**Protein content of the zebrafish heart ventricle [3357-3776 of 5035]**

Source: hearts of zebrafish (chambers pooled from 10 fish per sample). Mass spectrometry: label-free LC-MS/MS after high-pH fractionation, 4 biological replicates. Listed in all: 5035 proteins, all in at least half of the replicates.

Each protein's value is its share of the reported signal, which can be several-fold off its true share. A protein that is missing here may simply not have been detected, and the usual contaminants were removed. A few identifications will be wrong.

signal sequence receptor, gamma (fb01d07): 3.8 ppm; peptidyl-tRNA hydrolase 2 (ptrh2): 3.8 ppm; RAP1A, member of RAS oncogene family a (rap1aa): 3.8 ppm, found in 3 of 4; WW domain binding protein 4 (wbp4): 3.8 ppm; thioesterase superfamily member 4 (them4): 3.8 ppm, found in 3 of 4; Uncharacterized protein (ENSDARG00000076795): 3.8 ppm, found in 3 of 4; Rho GTPase activating protein 1 (arhgap1): 3.8 ppm; mitochondrial poly(A) polymerase (mtpap): 3.8 ppm; FCH domain only 2 (fcho2): 3.8 ppm; si:ch211-253h3.1: 3.8 ppm, found in 3 of 4; rapunzel 4 (rpz4): 3.8 ppm; symplekin (sympk): 3.8 ppm, found in 3 of 4; SAR1 gene homolog Ab (S. cerevisiae) (sar1ab): 3.8 ppm; conserved helix-loop-helix ubiquitous kinase (chuk): 3.8 ppm; zgc:92161: 3.8 ppm; calcium channel, voltage-dependent, beta 3b (cacnb3b): 3.8 ppm, found in 3 of 4; Uncharacterized protein (kdm3b): 3.8 ppm; ariadne homolog 2 (Drosophila) (arih2): 3.8 ppm, found in 3 of 4; syntaxin binding protein 2 (stxbp2): 3.8 ppm; Uncharacterized protein (MRPL49): 3.8 ppm; caveolin 2 (cav2): 3.8 ppm; LETM1 domain containing 1 (letmd1): 3.8 ppm; cathepsin A (ctsa): 3.8 ppm, found in 3 of 4; peptidylprolyl isomerase (cyclophilin)-like 3 (ppil3): 3.8 ppm, found in 3 of 4; makorin, ring finger protein, 2 (mkrn2): 3.8 ppm; golgi to ER traffic protein 4 homolog (S. cerevisiae) (get4): 3.8 ppm; eukaryotic translation initiation factor 2B, subunit 4 delta (eif2b4): 3.8 ppm; mRNA export factor (rae1): 3.8 ppm; GAR1 ribonucleoprotein homolog (yeast) (gar1): 3.8 ppm.
coenzyme Q4 homolog (S. cerevisiae) (coq4): 3.8 ppm, found in 3 of 4; RAN binding protein 10 (ranbp10): 3.8 ppm; 3-oxoacyl-ACP synthase, mitochondrial (OXSM): 3.7 ppm, found in 3 of 4; nuclear transport factor 2, like (nutf2l): 3.7 ppm; Rho GTPase activating protein 10 (arhgap10): 3.7 ppm; sarcosine dehydrogenase (sardh): 3.7 ppm; desmoglein 2 like (dsg2l): 3.7 ppm; ADP-ribosylation factor guanine nucleotide-exchange factor 1(brefeldin A-inhibited) (arfgef1): 3.7 ppm; family with sequence similarity 129, member Bb (fam129bb): 3.7 ppm; R3H domain and coiled-coil containing 1-like (r3hcc1l): 3.7 ppm; brix domain containing 2 (bxdc2): 3.7 ppm, found in 3 of 4; vacuolar protein sorting 33A (vps33a): 3.7 ppm; dynein, cytoplasmic 1, intermediate chain 2a (dync1i2a): 3.7 ppm, found in 3 of 4; NEDD8-conjugating enzyme UBE2F (ube2f): 3.7 ppm; eukaryotic translation initiation factor 2B, subunit 3 gamma (eif2b3): 3.7 ppm; Inactive rhomboid protein 1 (rhbdf1): 3.7 ppm; myxovirus (influenza) resistance A (mxa): 3.7 ppm; prion protein, related sequence 3 (prnprs3): 3.7 ppm; unc-119 homolog b (C. elegans) (unc119b): 3.7 ppm; G1 to S phase transition 1 (gspt1): 3.7 ppm; poly(A) binding protein interacting protein 1 (paip1): 3.7 ppm; DEAD (Asp-Glu-Ala-Asp) box polypeptide 46 (ddx46): 3.7 ppm; cbln10: 3.7 ppm; dicarbonyl/L-xylulose reductase (dcxr): 3.7 ppm, found in 3 of 4; Casein kinase I isoform delta-A (csnk1da): 3.7 ppm; aarF domain containing kinase 2 (adck2): 3.7 ppm, found in 3 of 4; eukaryotic translation initiation factor 2B, subunit 1 alpha (eif2b1): 3.7 ppm; 5'-deoxynucleotidase HDDC2 (hddc2): 3.6 ppm; zgc:55733: 3.6 ppm.
GATA zinc finger domain containing 2B (gatad2b): 3.6 ppm; peptidylglycine alpha-amidating monooxygenase (PAM): 3.6 ppm; ankyrin 1, erythrocytic (ANK1): 3.6 ppm; latexin (lxn): 3.6 ppm; si:dkey-40c11.2 (si:dkey-40c11.2): 3.6 ppm; integral membrane protein 1 (itm1): 3.6 ppm; versican b (vcanb): 3.6 ppm; coiled-coil and C2 domain containing 1A (CC2D1A): 3.6 ppm, found in 3 of 4; sidekick cell adhesion molecule 1a (sdk1a): 3.6 ppm, found in 3 of 4; 3-hydroxybutyrate dehydrogenase, type 1 (bdh1): 3.6 ppm; ATPase, Ca++ transporting, cardiac muscle, fast twitch 1 like (atp2a1l): 3.6 ppm; charged multivesicular body protein 5b (chmp5b): 3.6 ppm; RNA 3-terminal phosphate cyclase (rtca): 3.6 ppm; DEAD (Asp-Glu-Ala-Asp) box polypeptide 23 (ddx23): 3.6 ppm, found in 3 of 4; Damage-control phosphatase ARMT1 (armt1): 3.6 ppm; YTH domain family, member 1 (ythdf1): 3.6 ppm; heat shock transcription factor 1 (hsf1): 3.5 ppm; Rab geranylgeranyltransferase, alpha subunit (rabggta): 3.5 ppm; matrin 3 (zgc:152816): 3.5 ppm; eukaryotic translation initiation factor 2B, subunit 5 epsilon (eif2b5): 3.5 ppm; ADP-ribosylation factor-like protein 8B-A (arl8ba): 3.5 ppm; metaxin 1a (mtx1a): 3.5 ppm; patatin-like phospholipase domain containing 8 (pnpla8): 3.5 ppm, found in 3 of 4; enolase superfamily member 1 (enosf1): 3.5 ppm; SAM and SH3 domain containing 1a (sash1a): 3.5 ppm; Uncharacterized protein (ENSDARG00000088491): 3.5 ppm; nuclear factor of activated T-cells, cytoplasmic, calcineurin-dependent 1 (nfatc1): 3.5 ppm, found in 3 of 4; leucine zipper transcription factor-like 1 (lztfl1): 3.5 ppm; rab41: 3.5 ppm.
replication protein A2 (rpa2): 3.5 ppm, found in 3 of 4; transthyretin (prealbumin, amyloidosis type I) (ttr): 3.5 ppm, found in 3 of 4; ArfGAP with SH3 domain, ankyrin repeat and PH domain 2a (asap2a): 3.5 ppm; growth factor, augmenter of liver regeneration (ERV1 homolog, S. cerevisiae) (gfer): 3.5 ppm, found in 3 of 4; Solute carrier family 25 member 36-A (slc25a36a): 3.5 ppm; zinc finger protein 185 (LIM domain) (znf185): 3.5 ppm, found in 3 of 4; phosphoinositide-3-kinase, class 2, alpha polypeptide (pik3c2a): 3.5 ppm; Wiskott-Aldrich syndrome-like a (wasla): 3.5 ppm; tissue factor pathway inhibitor 2 (tfpi2): 3.4 ppm; four and a half LIM domains 2a (fhl2a): 3.4 ppm, found in 3 of 4; small glutamine-rich tetratricopeptide repeat (TPR)-containing, alpha (sgta): 3.4 ppm, found in 3 of 4; high-mobility group box 3a (hmgb3a): 3.4 ppm; cell division cycle 73, Paf1/RNA polymerase II complex component, homolog (S. cerevisiae) (cdc73): 3.4 ppm, found in 3 of 4; golgi reassembly stacking protein 1 (gorasp1a): 3.4 ppm; dachshund a (dacha): 3.4 ppm; Protein C10 (si:dkey-29f10.1): 3.4 ppm, found in 3 of 4; RAB8B, member RAS oncogene family (rab8b): 3.4 ppm; BRO1 domain-containing protein BROX (brox): 3.4 ppm; Dolichyl-diphosphooligosaccharide--protein glycosyltransferase subunit MAGT1 (magt1): 3.4 ppm, found in 3 of 4; protein phosphatase 3, catalytic subunit, gamma isozyme, a (ppp3cca): 3.4 ppm, found in 3 of 4; translocase of outer mitochondrial membrane 6 homolog (yeast) (tomm6): 3.4 ppm; zgc:110366: 3.4 ppm; Fas (tnfrsf6)-associated via death domain (fadd): 3.4 ppm, found in 3 of 4; Uncharacterized protein (NAT8): 3.4 ppm; phosphatase and tensin homolog B (ptenb): 3.4 ppm; si:ch211-183d21.1: 3.4 ppm; CTAGE family, member 5 (ctage5): 3.4 ppm; anoctamin 5a (ano5a): 3.4 ppm; Uncharacterized protein (ENSDARG00000052350): 3.4 ppm.
Glutamyl-tRNA(Gln) amidotransferase subunit C, mitochondrial (gatc): 3.4 ppm, found in 3 of 4; peptidylprolyl isomerase H (cyclophilin H) (ppih): 3.4 ppm; Glucose-induced degradation protein 8-B homolog (gid8b): 3.4 ppm; prenylcysteine oxidase 1 (pcyox1): 3.4 ppm; AHA1, activator of heat shock protein ATPase homolog 1 (yeast) (ahsa1a): 3.4 ppm, found in 3 of 4; NBAS subunit of NRZ tethering complex (nbas): 3.4 ppm; plexin D1 (CABZ01112317.1): 3.4 ppm; testis expressed 264a (tex264a): 3.4 ppm, found in 3 of 4; formin-like 2a (fmnl2a): 3.4 ppm; adenosine deaminase-like (adal): 3.3 ppm; MPRIP: 3.3 ppm; transforming, acidic coiled-coil containing protein 1 (tacc1): 3.3 ppm; acyl-Coenzyme A binding domain containing 3 (acbd3): 3.3 ppm, found in 3 of 4; nebulin (neb): 3.3 ppm, found in 3 of 4; zgc:110239: 3.3 ppm; poly-U binding splicing factor a (puf60a): 3.3 ppm; zinc finger, FYVE domain containing 20 (rbsn): 3.3 ppm; uridine phosphorylase 1 (upp1): 3.3 ppm; Fatty acid-binding protein 10-A, liver basic (fabp10a): 3.3 ppm, found in 3 of 4; platelet-activating factor acetylhydrolase 1b, catalytic subunit 2 (pafah1b2): 3.3 ppm; insulin-like growth factor 2 mRNA binding protein 1 (igf2bp1): 3.3 ppm; bromodomain containing 3a (brd3a): 3.3 ppm; A kinase (PRKA) anchor protein 7 (akap7): 3.3 ppm; chromosome 5 open reading frame 63 (si:dkey-184a18.5): 3.3 ppm, found in 3 of 4; 5-nucleotidase domain containing 1 (nt5dc1): 3.3 ppm, found in 3 of 4; myosin IE, a (myo1ea): 3.3 ppm, found in 3 of 4; protein O-fucosyltransferase 1 (pofut1): 3.3 ppm; si:dkey-96g2.1 (si:dkey-96g2.1): 3.3 ppm, found in 3 of 4; Uncharacterized protein (ENSDARG00000090204): 3.3 ppm, found in 3 of 4.
chromatin modifying protein 1A (chmp1a): 3.3 ppm; serine/arginine-rich splicing factor 1b (srsf1b): 3.3 ppm; Paraspeckle component 1 (pspc1): 3.3 ppm, found in 3 of 4; PRP40 pre-mRNA processing factor 40 homolog A (yeast) (prpf40a): 3.3 ppm; glycerol kinase 2 (GK3P): 3.3 ppm; ENSDARG00000088003: 3.2 ppm, found in 3 of 4; furry homolog-like (Drosophila) (fryl): 3.2 ppm; hyaluronan and proteoglycan link protein 1b (hapln1b): 3.2 ppm, found in 3 of 4; vacuolar protein sorting 13D (yeast) (vps13d): 3.2 ppm; nuclear receptor co-repressor 1 (ncor1): 3.2 ppm; eukaryotic translation initiation factor 3, subunit H, a (eif3ha): 3.2 ppm; leucine rich repeat containing 8 family, member C (lrrc8c): 3.2 ppm; DnaJ (Hsp40) homolog, subfamily B, member 1b (dnajb1b): 3.2 ppm, found in 3 of 4; WNK lysine deficient protein kinase 1b (wnk1b): 3.2 ppm; wu:fc75a09: 3.2 ppm, found in 3 of 4; Selenoprotein S (vimp): 3.2 ppm; limb and neural patterns b (lnpb): 3.2 ppm; Protein RCC2 homolog (rcc2): 3.2 ppm, found in 3 of 4; hematopoietic cell-specific Lyn substrate 1 (hcls1): 3.2 ppm; calcineurin-like phosphoesterase domain containing 1 (cpped1): 3.2 ppm; si:dkey-234i14.9 (si:dkey-234i14.9): 3.2 ppm, found in 3 of 4; Serine/threonine-protein phosphatase 4 catalytic subunit B (ppp4cb): 3.2 ppm, found in 3 of 4; zinc finger, FYVE domain containing 19 (zfyve19): 3.2 ppm; calcium binding protein 39 (cab39): 3.2 ppm; LPS-responsive vesicle trafficking, beach and anchor containing (lrba): 3.2 ppm; insulin receptor b (insrb): 3.2 ppm, found in 3 of 4; protein-kinase, interferon-inducible double stranded RNA dependent inhibitor (dnajc3b): 3.2 ppm, found in 3 of 4; EH-domain containing 3 (ehd3): 3.2 ppm; calcium binding protein 39, like 1 (cab39l1): 3.2 ppm.
thyroid hormone receptor associated protein 3b (thrap3b): 3.1 ppm, found in 3 of 4; clathrin, heavy chain-like 1 (cltcl1): 3.1 ppm; fibulin 5 (fbln5): 3.1 ppm, found in 3 of 4; gelsolin b (gsnb): 3.1 ppm, found in 3 of 4; pirin (pir): 3.1 ppm, found in 3 of 4; zgc:194209: 3.1 ppm, found in 3 of 4; Uncharacterized protein (ENSDARG00000089389): 3.1 ppm, found in 3 of 4; leucine rich repeat containing 1 (lrrc1): 3.1 ppm; arginyl-tRNA synthetase 2, mitochondrial (putative) (rars2): 3.1 ppm; family with sequence similarity 21, member C (fam21c): 3.1 ppm, found in 3 of 4; formiminotransferase cyclodeaminase N-terminal like (zgc:153901): 3.1 ppm, found in 3 of 4; olfactomedin-like 2A (olfml2a): 3.1 ppm; neuro-oncological ventral antigen 2 (nova2): 3.1 ppm; RAD50 homolog (S. cerevisiae) (rad50): 3.1 ppm, found in 3 of 4; Costars family protein ABRACL (abracl): 3.1 ppm, found in 3 of 4; extended synaptotagmin-like protein 2a (esyt2a): 3.1 ppm; methionyl-tRNA synthetase 2, mitochondrial (mars2): 3.1 ppm; heme-binding protein soul5 (soul5): 3.1 ppm, found in 3 of 4; phosphatidylinositol 4-kinase, catalytic, alpha a (pi4kaa): 3.1 ppm; ADP-ribosylation factor-like 15b (arl15b): 3.1 ppm, found in 3 of 4; zgc:66475: 3.1 ppm, found in 3 of 4; dishevelled associated activator of morphogenesis 1b (daam1b): 3.1 ppm; six-cysteine containing astacin protease 1 (c6ast1): 3.1 ppm, found in 2 of 4; nucleotide binding protein-like (nubpl): 3.1 ppm, found in 3 of 4; family with sequence similarity 98, member B (fam98b): 3.1 ppm, found in 3 of 4; ENSDARG00000067989: 3.1 ppm; SPEG complex locus (spegb): 3.1 ppm; Protein XRP2 (rp2): 3.1 ppm, found in 3 of 4; superkiller viralicidic activity 2-like 2 (skiv2l2): 3.1 ppm.
LYR motif containing 1 (lyrm1): 3.1 ppm; thrombospondin 4a (thbs4a): 3.1 ppm; ENSDARG00000038138: 3.1 ppm, found in 3 of 4; annexin A3a (anxa3a): 3.1 ppm; catenin, beta 2 (ctnnb2): 3.1 ppm; si:dkeyp-89c11.3 (acot15): 3.1 ppm, found in 3 of 4; Enolase-phosphatase E1 (enoph1): 3 ppm, found in 3 of 4; negative regulator of ubiquitin-like proteins 1 (nub1): 3 ppm; protein phosphatase 1, regulatory (inhibitor) subunit 8b (ppp1r8b): 3 ppm, found in 3 of 4; transmembrane 9 superfamily member 3 (tm9sf3): 3 ppm, found in 3 of 4; 3-phosphoadenosine 5-phosphosulfate synthase 2b (papss2b): 3 ppm; chitinase domain containing 1 (chid1): 3 ppm, found in 3 of 4; HECT and RLD domain containing E3 ubiquitin protein ligase 4 (herc4): 3 ppm, found in 3 of 4; PTC7 protein phosphatase homolog b (S. cerevisiae) (pptc7b): 3 ppm; S-adenosylhomocysteine hydrolase-like 1 (ahcyl1): 3 ppm, found in 3 of 4; ubiquitin family domain containing 1 (ubfd1): 3 ppm, found in 3 of 4; ferritin, heavy polypeptide 1a (fth1a): 3 ppm; bone morphogenetic protein 10 (bmp10l): 3 ppm; chromosome 6 open reading frame 52 (trnau1apb): 3 ppm; elongation factor Tu GTP binding domain containing 1 (eftud1): 3 ppm, found in 3 of 4; Uncharacterized protein (SSH3): 3 ppm; HCLS1 associated protein X-1 (hax1): 3 ppm; nuclear factor I/A (nfia): 3 ppm; MACRO domain containing 2 (macrod2): 3 ppm; F11 receptor, like (f11r.2): 3 ppm, found in 3 of 4; NOL1/NOP2/Sun domain family, member 2 (nsun2): 3 ppm; mitochondrial ribosomal protein L55 (MRPL55): 3 ppm; haloacid dehalogenase-like hydrolase domain containing 2 (hdhd2): 3 ppm, found in 3 of 4; carboxypeptidase D, a (cpda): 3 ppm.
carnitine palmitoyltransferase 1A (liver) (cpt1aa): 3 ppm, found in 3 of 4; tumor protein p53 binding protein 1 (tp53bp1): 3 ppm; zinc finger protein 330 (znf330): 3 ppm; phosphatase, orphan 2 (phospho2): 3 ppm; MSS51 mitochondrial translational activator (mss51): 3 ppm, found in 3 of 4; cell cycle associated protein 1b (caprin1b): 3 ppm; phosphoinositide-3-kinase, regulatory subunit 4 (pik3r4): 2.9 ppm, found in 3 of 4; ash2 (absent, small, or homeotic)-like (Drosophila) (ash2l): 2.9 ppm, found in 3 of 4; echinoderm microtubule associated protein like 4 (ENSDARG00000086525): 2.9 ppm, found in 3 of 4; protein phosphatase 6, regulatory subunit 3 (ppp6r3): 2.9 ppm; phosphoinositide-3-kinase, class 3 (pik3c3): 2.9 ppm; Very-long-chain (3R)-3-hydroxyacyl-CoA dehydratase (hacd3): 2.9 ppm; rad and gem related GTP binding protein 1 (rem1): 2.9 ppm; zgc:158803: 2.9 ppm; cold shock domain containing E1, RNA-binding (csde1): 2.9 ppm, found in 3 of 4; histone deacetylase 11 (hdac11): 2.9 ppm; mitochondrial ribosomal protein S11 (mrps11): 2.9 ppm; si:dkey-240h12.4 (si:dkey-240h12.4): 2.9 ppm; choroideremia (Rab escort protein 1) (chm): 2.9 ppm; Williams-Beuren syndrome chromosome region 16 homolog (human) (rcc1l): 2.9 ppm, found in 3 of 4; ATP-binding cassette, sub-family F (GCN20), member 3 (CABZ01084566.2): 2.9 ppm; Uncharacterized protein (LOC568650): 2.9 ppm; RAB GTPase activating protein 1-like (rabgap1l): 2.9 ppm; BRCA1/BRCA2-containing complex, subunit 3 (BRCC3): 2.9 ppm; alkB, alkylation repair homolog 7 (E. coli) (alkbh7): 2.9 ppm; collagen, type IV, alpha 2 (col4a2): 2.9 ppm; tubulin folding cofactor E (tbce): 2.9 ppm; LSM14 homolog Ab (SCD6, S. cerevisiae) (lsm14ab): 2.9 ppm; zinc finger RNA binding protein 2 (zfr2): 2.9 ppm.
synaptotagmin-like 4 (SYTL4): 2.9 ppm; THO complex subunit 7 homolog (thoc7): 2.9 ppm, found in 3 of 4; extended synaptotagmin-like protein 1a (esyt1a): 2.9 ppm; septin 5a (sept5a): 2.9 ppm, found in 3 of 4; MYC binding protein 2 (mycbp2): 2.9 ppm; catenin, beta like 1 (ctnnbl1): 2.9 ppm; zgc:66313: 2.9 ppm; transcription factor binding to IGHM enhancer 3b (tfe3b): 2.9 ppm, found in 3 of 4; coiled-coil domain containing 127b (ccdc127b): 2.9 ppm; Ragulator complex protein LAMTOR4 (lamtor4): 2.9 ppm, found in 3 of 4; vacuolar protein sorting 4a (yeast) (vps4a): 2.9 ppm; si:dkey-32e23.4 (si:dkey-32e23.4): 2.9 ppm; si:ch211-201o1.1: 2.9 ppm, found in 3 of 4; myosin, heavy polypeptide 11, smooth muscle b (myh11): 2.9 ppm; DnaJ (Hsp40) homolog, subfamily A, member 4 (DNAJA4): 2.9 ppm, found in 3 of 4; Uncharacterized protein (hpgd): 2.8 ppm; lectin, mannose-binding 2-like b (lman2lb): 2.8 ppm, found in 3 of 4; prolyl-tRNA synthetase (mitochondrial) (pars2): 2.8 ppm, found in 3 of 4; topoisomerase (DNA) III beta (top3b): 2.8 ppm, found in 3 of 4; carboxypeptidase, vitellogenic-like (cpvl): 2.8 ppm; nuclear factor of kappa light polypeptide gene enhancer in B-cells inhibitor, alpha b (nfkbiab): 2.8 ppm, found in 3 of 4; si:dkey-25o16.2 (si:dkey-25o16.2): 2.8 ppm; farnesyltransferase, CAAX box, beta (fntb): 2.8 ppm; UDP-N-acteylglucosamine pyrophosphorylase 1, like 1 (uap1l1): 2.8 ppm, found in 3 of 4; four and a half LIM domains 1b (fhl1b): 2.8 ppm, found in 3 of 4; Isoaspartyl peptidase/L-asparaginase (asrgl1): 2.8 ppm, found in 3 of 4; HEAT repeat containing 3 (heatr3): 2.8 ppm; polypyrimidine tract binding protein 2a (ptbp2a): 2.8 ppm, found in 3 of 4; oxysterol binding protein-like 11 (osbpl11): 2.8 ppm, found in 3 of 4.
ATPase, H+ transporting, V1 subunit F (atp6v1f): 2.8 ppm, found in 3 of 4; ER membrane protein complex subunit 5 (mmgt1): 2.8 ppm; myelin protein zero (mpz): 2.8 ppm, found in 3 of 4; uroporphyrinogen III synthase (uros): 2.8 ppm; RNA binding protein S1, serine-rich domain (rnps1): 2.8 ppm, found in 3 of 4; protein associated with topoisomerase II homolog 1 (yeast) (patl1): 2.8 ppm, found in 3 of 4; zgc:162816: 2.8 ppm, found in 3 of 4; LEM domain containing 3 (lemd3): 2.8 ppm; tumor protein p53 inducible protein 3 (TP53I3): 2.8 ppm, found in 3 of 4; multiple coagulation factor deficiency 2 (mcfd2): 2.8 ppm; actin binding LIM protein 1a (ablim1a): 2.8 ppm, found in 3 of 4; nudix (nucleoside diphosphate linked moiety X)-type motif 13 (nudt13): 2.8 ppm; chromosome 19 open reading frame 52 (TIMM29): 2.8 ppm; RAB guanine nucleotide exchange factor (GEF) 1 (rabgef1): 2.8 ppm; SH3-domain GRB2-like endophilin B2a (sh3glb2a): 2.8 ppm; ankyrin repeat and KH domain containing 1 (ankhd1): 2.8 ppm; syntrophin, basic 1 (sntb1): 2.8 ppm; ERO1-like beta (S. cerevisiae) (ERO1LB): 2.8 ppm, found in 3 of 4; si:ch211-113e8.11: 2.8 ppm; Rtf1, Paf1/RNA polymerase II complex component, homolog (S. cerevisiae) (rtf1): 2.8 ppm, found in 3 of 4; uridine-cytidine kinase 1 (uck1): 2.8 ppm; WAS protein family, member 3 (wasf3b): 2.8 ppm, found in 3 of 4; procollagen-lysine, 2-oxoglutarate 5-dioxygenase 3 (plod3): 2.8 ppm, found in 3 of 4; ankyrin 1, erythrocytic (ank1b): 2.8 ppm, found in 3 of 4; si:ch211-197g15.10: 2.8 ppm, found in 3 of 4; cystatin C (amyloid angiopathy and cerebral hemorrhage) (cst3): 2.8 ppm; protein phosphatase 6, regulatory subunit 2b (ppp6r2b): 2.8 ppm, found in 3 of 4; 3-hydroxy-3-methylglutaryl-Coenzyme A synthase 1 (soluble) (hmgcs1): 2.8 ppm, found in 3 of 4; CDC42 effector protein (Rho GTPase binding) 1 (cdc42ep1a): 2.8 ppm, found in 3 of 4.
SH3-domain kinase binding protein 1 (sh3kbp1): 2.8 ppm, found in 3 of 4; prostaglandin F2 receptor inhibitor (PTGFRN): 2.8 ppm; SNAP-associated protein (snapin): 2.8 ppm; procollagen, type V, alpha 1 (col5a1): 2.8 ppm; Pre-mRNA-splicing factor SPF27 (bcas2): 2.7 ppm; F11 receptor (f11r.1): 2.7 ppm, found in 3 of 4; calcyclin binding protein (cacybp): 2.7 ppm; microtubule-associated protein 1Ab (map1ab): 2.7 ppm, found in 3 of 4; zgc:65894: 2.7 ppm, found in 3 of 4; myosin VIb (myo6b): 2.7 ppm, found in 3 of 4; spermidine/spermine N1-acetyltransferase family member 2b (zgc:92773): 2.7 ppm, found in 3 of 4; SET binding factor 2 (sbf2): 2.7 ppm; R3H domain containing 1 (r3hdm1): 2.7 ppm, found in 3 of 4; ELKS/RAB6-interacting/CAST family member 1a (erc1a): 2.7 ppm; inositol polyphosphate-4-phosphatase, type Ia (inpp4aa): 2.7 ppm, found in 3 of 4; si:dkey-7j14.6 (si:dkey-7j14.6): 2.7 ppm, found in 3 of 4; p21 (CDKN1A)-activated kinase 2b (pak2b): 2.7 ppm, found in 3 of 4; nuclear apoptosis inducing factor 1 (zgc:153990): 2.7 ppm, found in 2 of 4; UDP glucuronosyltransferase 5 family, polypeptide C3 (ugt5c3): 2.7 ppm; MAD1 mitotic arrest deficient-like 1 (mad1l1): 2.7 ppm; procollagen-lysine 1, 2-oxoglutarate 5-dioxygenase 1a (plod1a): 2.7 ppm; glyoxylate reductase 1 homolog (Arabidopsis) (glyr1): 2.7 ppm; family with sequence similarity 50, member A (fam50a): 2.7 ppm; insulin-like growth factor 2 mRNA binding protein 2a (igf2bp2a): 2.7 ppm; GABA(A) receptor-associated protein a (gabarapa): 2.7 ppm, found in 3 of 4; si:ch211-74m13.1: 2.7 ppm; neuropilin 1a (nrp1a): 2.7 ppm; si:ch211-66k16.27: 2.7 ppm; SWI/SNF related, matrix associated, actin dependent regulator of chromatin, subfamily c, member 2 (smarcc2): 2.7 ppm, found in 3 of 4.
phosphofurin acidic cluster sorting protein 2 (pacs2): 2.7 ppm; Uncharacterized protein (si:dkey-267n13.1): 2.7 ppm; chromosome 11 open reading frame 30 (emsy): 2.7 ppm, found in 3 of 4; sorting nexin 18a (snx18a): 2.7 ppm; vacuolar protein sorting 37 homolog C (S. cerevisiae) (vps37c): 2.7 ppm; sec1 family domain containing 2 (scfd2): 2.7 ppm; polymerase (RNA) I polypeptide C (polr1c): 2.7 ppm; YLP motif containing 1 (ylpm1): 2.7 ppm; si:dkey-24l11.2 (si:dkey-24l11.2): 2.7 ppm, found in 3 of 4; serine/threonine kinase 24b (STE20 homolog, yeast) (stk24b): 2.7 ppm, found in 3 of 4; PYD and CARD domain containing (pycard): 2.7 ppm, found in 2 of 4; nucleoporin 43 (nup43): 2.7 ppm, found in 3 of 4; zinc finger CCCH-type containing 7A (zc3h7a): 2.7 ppm, found in 3 of 4; PEST proteolytic signal containing nuclear protein (pcnp): 2.7 ppm, found in 3 of 4; v-ral simian leukemia viral oncogene homolog Aa (ras related) (ralaa): 2.7 ppm; ADP-ribosylhydrolase ARH3 (adprs): 2.7 ppm, found in 3 of 4; RNA-binding protein 4.1 (rbm4.1): 2.7 ppm, found in 3 of 4; SCY1-like 1 (S. cerevisiae) (scyl1): 2.7 ppm; inhibitor of kappa light polypeptide gene enhancer in B-cells, kinase gamma (ikbkg): 2.7 ppm, found in 3 of 4; cell adhesion molecule 3 (cadm3): 2.7 ppm; DEAH (Asp-Glu-Ala-His) box helicase 30 (dhx30): 2.7 ppm, found in 2 of 4; REST corepressor 1 (rcor1): 2.7 ppm; syntaxin binding protein 1a (stxbp1a): 2.7 ppm; discs, large (Drosophila) homolog 1 (dlg1): 2.6 ppm, found in 3 of 4; caspase 7, apoptosis-related cysteine peptidase (casp7): 2.6 ppm, found in 3 of 4; septin 7 (ENSDARP00000075204): 2.6 ppm, found in 3 of 4; procollagen-proline, 2-oxoglutarate 4-dioxygenase (proline 4-hydroxylase), alpha polypeptide 2 (p4ha2): 2.6 ppm, found in 3 of 4; OTU domain, ubiquitin aldehyde binding 1a (otub1a): 2.6 ppm; shroom family member 3 (CU694445.1): 2.6 ppm.
protein tyrosine kinase 2a (ptk2ab): 2.6 ppm, found in 3 of 4; carbonyl reductase 4 (cbr4): 2.6 ppm; enoyl Coenzyme A hydratase domain containing 1 (echdc1): 2.6 ppm; ELKS/RAB6-interacting/CAST family member 1 (ERC1): 2.6 ppm, found in 3 of 4; growth arrest and DNA-damage-inducible, gamma interacting protein 1 (gadd45gip1): 2.6 ppm; transmembrane protein 201 (tmem201): 2.6 ppm, found in 3 of 4; nuclear receptor subfamily 3, group C, member 1 (glucocorticoid receptor) (nr3c1): 2.6 ppm; CDGSH iron-sulfur domain-containing protein 2 (cisd2): 2.6 ppm; selenoprotein 15 (ENSDARP00000114895): 2.6 ppm, found in 3 of 4; DR1-associated protein 1 (negative cofactor 2 alpha) (drap1): 2.6 ppm; membrane associated guanylate kinase, WW and PDZ domain containing 3 (magi3): 2.6 ppm, found in 3 of 4; THO complex 1 (thoc1): 2.6 ppm; proline-rich basic protein 1 (prob1): 2.6 ppm, found in 3 of 4; prolactin regulatory element binding (PREB): 2.6 ppm; TP53 regulated inhibitor of apoptosis 1 (triap1): 2.6 ppm; mRNA decapping enzyme (dcps): 2.6 ppm; mitogen-activated protein kinase kinase 1 (map2k1): 2.6 ppm; NPC intracellular cholesterol transporter 2 (npc2): 2.6 ppm; ATG16 autophagy related 16-like 1 (S. cerevisiae) (atg16l1): 2.6 ppm; coagulation factor IIIb (f3b): 2.6 ppm; RAB5B, member RAS oncogene family (rab5b): 2.6 ppm, found in 3 of 4; cytohesin 1a (cyth1a): 2.6 ppm, found in 3 of 4; canopy 2 (cnpy2): 2.6 ppm, found in 3 of 4; lipoyltransferase 1 (lipt1): 2.6 ppm, found in 2 of 4; phosphatidylcholine transfer protein (pctp): 2.6 ppm, found in 3 of 4; CU928117.1: 2.6 ppm, found in 3 of 4; chromosome 8 open reading frame 82 (si:ch1073-287p18.1): 2.6 ppm; UDP glucuronosyltransferase 2 family, polypeptide B6 (ugt2b6): 2.5 ppm; ATPase type 13A (atp13a1): 2.5 ppm.
Small membrane A-kinase anchor protein (C2orf88): 2.5 ppm, found in 3 of 4; phosphoribosyl pyrophosphate synthetase 1B (prps1b): 2.5 ppm, found in 2 of 4; microtubule associated monooxygenase, calponin and LIM domain containing 2a (mical2a): 2.5 ppm; complement component 1, q subcomponent, B chain (c1qb): 2.5 ppm, found in 3 of 4; thioredoxin-related transmembrane protein 1 (tmx1): 2.5 ppm; nudix (nucleoside diphosphate linked moiety X)-type motif 14 (nudt14): 2.5 ppm, found in 3 of 4; Uncharacterized protein (BX321875.1): 2.5 ppm, found in 3 of 4; peptidylprolyl isomerase (cyclophilin)-like 2 (ppil2): 2.5 ppm, found in 3 of 4; trophoblast glycoprotein b (tpbgb): 2.5 ppm, found in 3 of 4; si:dkey-9i23.11 (wu:fc21g02): 2.5 ppm, found in 3 of 4; Protein SSUH2 homolog (ssuh2): 2.5 ppm; sperm associated antigen 9a (spag9a): 2.5 ppm; vacuolar protein sorting 11 (vps11): 2.5 ppm; ATPase, Na+/K+ transporting, alpha 2a polypeptide (atp1a2a): 2.5 ppm, found in 3 of 4.